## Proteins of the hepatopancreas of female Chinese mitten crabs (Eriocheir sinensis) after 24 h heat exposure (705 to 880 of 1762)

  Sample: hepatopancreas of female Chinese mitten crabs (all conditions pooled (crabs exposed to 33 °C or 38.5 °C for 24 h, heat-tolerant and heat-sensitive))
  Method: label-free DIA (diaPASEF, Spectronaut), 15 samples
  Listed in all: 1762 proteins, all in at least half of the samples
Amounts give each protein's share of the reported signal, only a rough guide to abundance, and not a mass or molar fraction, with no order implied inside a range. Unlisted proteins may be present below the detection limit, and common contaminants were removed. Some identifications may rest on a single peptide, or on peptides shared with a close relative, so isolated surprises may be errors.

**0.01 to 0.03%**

| Gene or accession | Name | Organism |
| --- | --- | --- |
| AAEL002464 | XP_045103303.1 V-type proton ATPase subunit F-like | Portunus trituberculatus |
| ABCA5 | XP_045132920.1 ABC transporter A family member 1-like | Portunus trituberculatus |
| Abp1 | XP_045138484.1 LOW QUALITY PROTEIN: drebrin-like protein B | Portunus trituberculatus |
| ACADM | XP_045118661.1 LOW QUALITY PROTEIN: medium-chain specific acyl-CoA dehydrogenase, mitochondrial-like | Portunus trituberculatus |
| ADSL | XP_045132960.1 adenylosuccinate lyase-like | Portunus trituberculatus |
| AGAP001589 | KAG0726339.1 Methylthioribose-1-phosphate isomerase | Chionoecetes opilio |
| AGAP002499 | XP_045114335.1 probable methylmalonate-semialdehyde dehydrogenase [acylating], mitochondrial | Portunus trituberculatus |
| AGPAT4 |  | Eriocheir sinensis |
| AIFM3 | KAG0715763.1 Apoptosis-inducing factor 3 | Chionoecetes opilio |
| ALPL | KAG0724064.1 Alkaline phosphatase | Chionoecetes opilio |
| Arf79F | XP_042860411.1 ADP-ribosylation factor 1 isoform X1 | Penaeus japonicus |
| ARFGAP2 | XP_045132737.1 ADP-ribosylation factor GTPase-activating protein 2-like isoform X1 | Portunus trituberculatus |
| ARMT1 | XP_045101815.1 damage-control phosphatase ARMT1-like isoform X4 | Portunus trituberculatus |
| ATG4B | XP_045136700.1 cysteine protease ATG4B-like isoform X1 | Portunus trituberculatus |
| ATPsynB | XP_045617250.1 ATP synthase subunit b, mitochondrial-like | Procambarus clarkii |
| ATRX | XP_045133134.1 LOW QUALITY PROTEIN: transcriptional regulator ATRX-like | Portunus trituberculatus |
| BLMH | XP_045103001.1 bleomycin hydrolase-like | Portunus trituberculatus |
| C11orf54 | XP_045115366.1 ester hydrolase C11orf54 homolog | Portunus trituberculatus |
| CadN | KAG0724386.1 DE-cadherin | Chionoecetes opilio |
| CAP1 | XP_045612546.1 adenylyl cyclase-associated protein 1-like isoform X4 | Procambarus clarkii |
| CBR1 | XP_045122182.1 LOW QUALITY PROTEIN: uncharacterized protein LOC123510823 | Portunus trituberculatus |
| Cbr3 | XP_045131876.1 carbonyl reductase | Portunus trituberculatus |
| CBSL | XP_045101670.1 cystathionine beta-synthase-like isoform X2 | Portunus trituberculatus |
| CCT1 | AIS24843.1 T-complex protein 1 subunit alpha | Scylla paramamosain |
| CCT7 | XP_045121280.1 T-complex protein 1 subunit eta-like | Portunus trituberculatus |
| CDIPT | XP_045110649.1 CDP-diacylglycerol--inositol 3-phosphatidyltransferase-like | Portunus trituberculatus |
| CG2811 | XP_045108699.1 putative gamma-glutamylcyclotransferase CG2811 isoform X1 | Portunus trituberculatus |
| CG7280 | QTJ02334.1 sulfite oxidase | Xenograpsus testudinatus |
| CG9705 | KAG0712121.1 Cold shock domain-containing protein | Chionoecetes opilio |
| ck | XP_045129804.1 LOW QUALITY PROTEIN: myosin-VIIa-like | Portunus trituberculatus |
| CMD1 | XP_045126819.1 calmodulin-like | Portunus trituberculatus |
| Cntnap5c | KAG0727256.1 Contactin-associated protein like 5-3 | Chionoecetes opilio |
| cog4 | XP_045109193.1 conserved oligomeric Golgi complex subunit 4-like | Portunus trituberculatus |
| COPA | XP_045114573.1 coatomer subunit alpha-like isoform X1 | Portunus trituberculatus |
| Cox6b2 | XP_045108462.1 cytochrome c oxidase subunit 6B2-like isoform X2 | Portunus trituberculatus |
| CPIJ018275 | XP_045107785.1 eukaryotic translation initiation factor 3 subunit I-like | Portunus trituberculatus |
| CUL2 | AMJ52355.1 cullin 2 | Eriocheir sinensis |
| Cyp3a11 | XP_045128845.1 cytochrome P450 3A31-like | Portunus trituberculatus |
| CYP4C1 | XP_045112825.1 cytochrome P450 4C1-like | Portunus trituberculatus |
| DBI | XP_045134740.1 acyl-CoA-binding protein-like | Portunus trituberculatus |
| ddb1 | APP94204.1 DNA damage-binding protein 1 | Eriocheir sinensis |
| DDO | XP_045123784.1 D-amino-acid oxidase-like | Portunus trituberculatus |
| Ddx1 | XP_045124501.1 ATP-dependent RNA helicase Ddx1-like | Portunus trituberculatus |
| DDX19A | XP_045133571.1 DEAD-box helicase Dbp80-like | Portunus trituberculatus |
| DENR | XP_045103673.1 density-regulated protein homolog | Portunus trituberculatus |
| Dhc64C | XP_045114158.1 dynein heavy chain, cytoplasmic-like isoform X1 | Portunus trituberculatus |
| Dhrs7 | XP_045122916.1 dehydrogenase/reductase SDR family member 7-like | Portunus trituberculatus |
| DMD | XP_027238840.1 dystrophin-like isoform X5 | Penaeus vannamei |
| Dmgdh | XP_045124793.1 dimethylglycine dehydrogenase, mitochondrial-like isoform X1 | Portunus trituberculatus |
| DST | XP_045110809.1 microtubule-actin cross-linking factor 1-like isoform X2 | Portunus trituberculatus |
| Dusp13 | KAG0692623.1 Dual specificity protein phosphatase 13 isoform A | Chionoecetes opilio |
| eif2a | XP_045137740.1 eukaryotic translation initiation factor 2A-like | Portunus trituberculatus |
| eif4e | ATU81968.1 eukaryotic translation initiation factor 4E-1 | Callinectes sapidus |
| Ero1L | XP_045132911.1 ero1-like protein isoform X5 | Portunus trituberculatus |
| ETFDH | XP_045116407.1 electron transfer flavoprotein-ubiquinone oxidoreductase, mitochondrial-like | Portunus trituberculatus |
| FABP7 | AJO53281.1 fatty acid binding protein | Eriocheir sinensis |
| FAM151B | XP_042235776.1 protein FAM151B-like isoform X1 | Homarus americanus |
| FCN1 | XP_045106176.1 microfibril-associated glycoprotein 4-like isoform X1 | Portunus trituberculatus |
| fibcd1-a | XP_045113606.1 angiopoietin-4-like | Portunus trituberculatus |
| FKBP8 | XP_045127223.1 peptidyl-prolyl cis-trans isomerase FKBP8-like | Portunus trituberculatus |
| Gfpt2 | XP_045136154.1 glutamine--fructose-6-phosphate aminotransferase [isomerizing] 2-like isoform X3 | Portunus trituberculatus |
| Gldc | XP_045121190.1 LOW QUALITY PROTEIN: glycine dehydrogenase (decarboxylating), mitochondrial-like | Portunus trituberculatus |
| Glg1 | XP_045132937.1 LOW QUALITY PROTEIN: Golgi apparatus protein 1-like | Portunus trituberculatus |
| Glo1 | XP_045126726.1 lactoylglutathione lyase-like | Portunus trituberculatus |
| GluProRS | XP_045124426.1 bifunctional glutamate/proline--tRNA ligase-like | Portunus trituberculatus |
| GlyS | APF29259.1 glycogen synthase | Eriocheir sinensis |
| GMDS | XP_045116108.1 GDP-mannose 4,6 dehydratase-like isoform X1 | Portunus trituberculatus |
| gnb2l1 | ALF44683.1 receptor for activated protein kinase C | Eriocheir sinensis |
| Golga2 | XP_045134114.1 golgin subfamily A member 2-like isoform X2 | Portunus trituberculatus |
| GPN3 | XP_045128002.1 GPN-loop GTPase 3-like isoform X1 | Portunus trituberculatus |
| Gs2 | XP_045132124.1 glutamine synthetase isoform X3 | Portunus trituberculatus |
| GstD1 | KAG0722493.1 Glutathione S-transferase 1, isoform D | Chionoecetes opilio |
| Gusb | XP_045127979.1 beta-glucuronidase-like isoform X4 | Portunus trituberculatus |
| HEXA | XP_045615351.1 beta-hexosaminidase subunit alpha-like | Procambarus clarkii |
| HPRT1 | XP_045124174.1 hypoxanthine-guanine phosphoribosyltransferase-like | Portunus trituberculatus |
| Hsd17b8 | XP_045119814.1 estradiol 17-beta-dehydrogenase 8-like | Portunus trituberculatus |
| Impad1 | XP_045130492.1 inositol monophosphatase 3-like isoform X2 | Portunus trituberculatus |
| IscW_ISCW007420 | KAG0714626.1 Lissencephaly-1 | Chionoecetes opilio |
| KCMF1 | XP_045121933.1 E3 ubiquitin-protein ligase KCMF1-like isoform X4 | Portunus trituberculatus |
| KDSR | XP_045105851.1 3-ketodihydrosphingosine reductase-like | Portunus trituberculatus |
| LanA | XP_045136324.1 laminin subunit alpha-like | Portunus trituberculatus |
| LanB2 | XP_045119629.1 LOW QUALITY PROTEIN: laminin subunit gamma-1-like | Portunus trituberculatus |
| let-2 | XP_045126302.1 collagen alpha-2(IV) chain-like isoform X1 | Portunus trituberculatus |
| Lgmn | XP_045137859.1 LOW QUALITY PROTEIN: legumain-like | Portunus trituberculatus |
| LMAN2 | AIM45536.1 vesicular integral-membrane protein VIP36 | Eriocheir sinensis |
| LSM14A | XP_045123727.1 protein LSM14 homolog B-like isoform X2 | Portunus trituberculatus |
| MAPK1 | ADF87942.1 MAP kinase | Eriocheir sinensis |
| Mfsd11 | XP_045132437.1 UNC93-like protein MFSD11 isoform X1 | Portunus trituberculatus |
| MINDY2 | XP_045139002.1 ubiquitin carboxyl-terminal hydrolase MINDY-1-like isoform X1 | Portunus trituberculatus |
| Mlc1 | XP_042238879.1 myosin light chain 1 isoform X2 | Homarus americanus |
| Mospd2 | XP_045108139.1 LOW QUALITY PROTEIN: motile sperm domain-containing protein 2-like | Portunus trituberculatus |
| Naalad2 | ROT78135.1 hypothetical protein C7M84_003149 | Penaeus vannamei |
| Nca | XP_027227598.1 neurocalcin homolog isoform X1 | Penaeus vannamei |
| ncbi_126981789 | XP_042242267.1 uncharacterized protein LOC121879650 isoform X3 | Homarus americanus |
| ncbi_126982094 | XP_045123623.1 uncharacterized protein LOC123511645 | Portunus trituberculatus |
| ncbi_126984220 | XP_042207915.1 uncharacterized protein LOC121856402 | Homarus americanus |
| ncbi_126984611 | XP_045106712.1 LOW QUALITY PROTEIN: charged multivesicular body protein 7-like | Portunus trituberculatus |
| ncbi_126985741 | XP_045615049.1 uncharacterized protein LOC123768491 | Procambarus clarkii |
| ncbi_126985846 | XP_045126169.1 armadillo repeat-containing protein 1-like | Portunus trituberculatus |
| ncbi_126985977 | XP_045129400.1 uncharacterized protein LOC123515065 isoform X1 | Portunus trituberculatus |
| ncbi_126986988 | KAG0715190.1 hypothetical protein GWK47_012513 | Chionoecetes opilio |
| ncbi_126990980 | KAG0729028.1 Oplophorus-luciferin 2-monooxygenase non-catalytic subunit | Chionoecetes opilio |
| ncbi_126992785 | XP_045598284.1 uncharacterized protein LOC123758207 | Procambarus clarkii |
| ncbi_126995000 |  |  |
| ncbi_126995872 | KAG0712112.1 hypothetical protein GWK47_019168 | Chionoecetes opilio |
| ncbi_126995986 | XP_045120904.1 uncharacterized protein LOC123510132 isoform X2 | Portunus trituberculatus |
| ncbi_126998843 | KAG0726180.1 hypothetical protein GWK47_004424 | Chionoecetes opilio |
| ncbi_126998860 | XP_045135799.1 uncharacterized protein LOC123518829 | Portunus trituberculatus |
| ncbi_127000385 | KAG0721444.1 Abscission/NoCut checkpoint regulator | Chionoecetes opilio |
| ncbi_127006367 | XP_045107249.1 nucleolar transcription factor 1-like isoform X3 | Portunus trituberculatus |
| ncbi_127006528 | AJC52503.1 prostaglandin F synthase | Scylla olivacea |
| ncbi_127008631 | XP_045124658.1 uncharacterized protein LOC123512362 | Portunus trituberculatus |
| Nop56 | XP_045104665.1 nucleolar protein 56-like isoform X2 | Portunus trituberculatus |
| NOVA1 | XP_045135244.1 RNA-binding protein Nova-1-like isoform X1 | Portunus trituberculatus |
| ogdh | XP_045118939.1 2-oxoglutarate dehydrogenase, mitochondrial-like isoform X1 | Portunus trituberculatus |
| ola1 | XP_045136166.1 obg-like ATPase 1 | Portunus trituberculatus |
| pat-4 | KAG0711273.1 Integrin-linked protein kinase pat-4 | Chionoecetes opilio |
| PDPK1 | XP_045112351.1 LOW QUALITY PROTEIN: 3-phosphoinositide-dependent protein kinase 1-like | Portunus trituberculatus |
| Pex5 | XP_045109437.1 peroxisomal targeting signal 1 receptor-like | Portunus trituberculatus |
| PGM2 | XP_045107658.1 phosphoglucomutase-2-like isoform X2 | Portunus trituberculatus |
| Pka-C1 | XP_042203771.1 cAMP-dependent protein kinase catalytic subunit 1-like isoform X6 | Homarus americanus |
| Ppme1 | XP_045102111.1 protein phosphatase methylesterase 1-like isoform X1 | Portunus trituberculatus |
| PPO1 | ABS19633.1 prophenoloxdiase | Eriocheir sinensis |
| pps | XP_045123770.1 uncharacterized phosphotransferase YvkC-like isoform X1 | Portunus trituberculatus |
| PQBP1 | XP_045125133.1 polyglutamine-binding protein 1-like | Portunus trituberculatus |
| PRPS1 | XP_045134097.1 ribose-phosphate pyrophosphokinase 1 isoform X1 | Portunus trituberculatus |
| PSMA1 | XP_045139325.1 proteasome subunit alpha type-1-like isoform X2 | Portunus trituberculatus |
| psma7 | XP_037793551.1 proteasome subunit alpha type-7-like | Penaeus monodon |
| PSMC6 | XP_045139233.1 26S proteasome regulatory subunit 10B | Portunus trituberculatus |
| Psph | XP_042213996.1 phosphoserine phosphatase-like | Homarus americanus |
| pts | XP_045130447.1 6-pyruvoyl tetrahydrobiopterin synthase-like | Portunus trituberculatus |
| PUDP | XP_045123710.1 pseudouridine-5'-phosphatase-like isoform X1 | Portunus trituberculatus |
| Pxn | XP_045111260.1 paxillin-like isoform X1 | Portunus trituberculatus |
| QARS1 | XP_045108480.1 probable glutamine--tRNA ligase | Portunus trituberculatus |
| Rab32 | XP_045135144.1 flocculation protein FLO11-like | Portunus trituberculatus |
| rab4b | XP_045596631.1 ras-related protein Rab-4B-like | Procambarus clarkii |
| RAB5B | XP_045615726.1 ras-related protein Rab-5C-like | Procambarus clarkii |
| Rabep1 | XP_045121040.1 rab GTPase-binding effector protein 1-like isoform X1 | Portunus trituberculatus |
| Rdh11 | KAG0713261.1 Retinol dehydrogenase 12 | Chionoecetes opilio |
| RHO | XP_045101211.1 ras-like GTP-binding protein RHO isoform X1 | Portunus trituberculatus |
| Rilpl | XP_045107580.1 RILP-like protein homolog isoform X2 | Portunus trituberculatus |
| RPS14 | KAG0717503.1 40S ribosomal protein S14 | Chionoecetes opilio |
| RPS15 | XP_045112719.1 40S ribosomal protein S15-like | Portunus trituberculatus |
| RpS8 | XP_045114929.1 40S ribosomal protein S8 isoform X1 | Portunus trituberculatus |
| RRAGA | QID57929.1 ras-related GTP-binding protein A/B-like | Eriocheir sinensis |
| Sbds | XP_045106529.1 ribosome maturation protein SBDS-like | Portunus trituberculatus |
| sdha | XP_045138823.1 succinate dehydrogenase [ubiquinone] flavoprotein subunit, mitochondrial-like | Portunus trituberculatus |
| sec22bb | KAG0718829.1 Vesicle-trafficking protein SEC22b-B | Chionoecetes opilio |
| SEPTIN3 | XP_045126438.1 neuronal-specific septin-3-like isoform X1 | Portunus trituberculatus |
| SERPINB1 | XP_045137356.1 leukocyte elastase inhibitor B-like isoform X2 | Portunus trituberculatus |
| Sf3a1 | XP_045104805.1 splicing factor 3A subunit 1-like | Portunus trituberculatus |
| SF3B2 | XP_045120370.1 splicing factor 3B subunit 2-like isoform X2 | Portunus trituberculatus |
| Sh3kbp1 | XP_045103620.1 SH3 domain-containing kinase-binding protein 1-like isoform X2 | Portunus trituberculatus |
| SI | XP_045125619.1 maltase-glucoamylase, intestinal-like | Portunus trituberculatus |
| SLC17A5 | XP_045116089.1 sialin-like isoform X1 | Portunus trituberculatus |
| SMAP1 | XP_045134573.1 stromal membrane-associated protein 1-like | Portunus trituberculatus |
| Snap29 | KAG0716688.1 Synaptosomal-associated protein 29 | Chionoecetes opilio |
| SNX12 | XP_045128340.1 sorting nexin-12-like | Portunus trituberculatus |
| Snx18 | XP_045128592.1 sorting nexin lst-4-like isoform X1 | Portunus trituberculatus |
| sqd | XP_045128865.1 RNA-binding protein squid-like isoform X1 | Portunus trituberculatus |
| Src42A | XP_045599459.1 tyrosine-protein kinase Src42A-like isoform X2 | Procambarus clarkii |
| STIP1 | XP_045107121.1 stress-induced-phosphoprotein 1-like | Portunus trituberculatus |
| T05H10.6 | XP_045102421.1 probable pyruvate dehydrogenase E1 component subunit alpha, mitochondrial isoform X1 | Portunus trituberculatus |
| tardbp | XP_045127213.1 TAR DNA-binding protein 43-like isoform X2 | Portunus trituberculatus |
| TBCB | XP_045109730.1 tubulin-folding cofactor B-like | Portunus trituberculatus |
| TGM1 | ADF87938.1 transglutaminase | Eriocheir sinensis |
| TRAM1 | XP_045110541.1 translocating chain-associated membrane protein 1-like isoform X1 | Portunus trituberculatus |
| Trx-2 |  | Eriocheir sinensis |
| Ttc4 | XP_045111534.1 tetratricopeptide repeat protein 4-like | Portunus trituberculatus |
| Uap1 | XP_045125416.1 UDP-N-acetylhexosamine pyrophosphorylase-like isoform X2 | Portunus trituberculatus |
| unc-89 | XP_045612878.1 titin-like isoform X1 | Procambarus clarkii |
| Uro | KAG0711665.1 Uricase | Chionoecetes opilio |
| VPS29 | XP_045110922.1 vacuolar protein sorting-associated protein 29 isoform X1 | Portunus trituberculatus |
| WARS1 | XP_045117321.1 tryptophan--tRNA ligase, cytoplasmic-like | Portunus trituberculatus |
| XRCC5 | XP_045121022.1 X-ray repair cross-complementing protein 5-like isoform X2 | Portunus trituberculatus |
| ZFYVE1 | XP_045103040.1 zinc finger FYVE domain-containing protein 1-like isoform X1 | Portunus trituberculatus |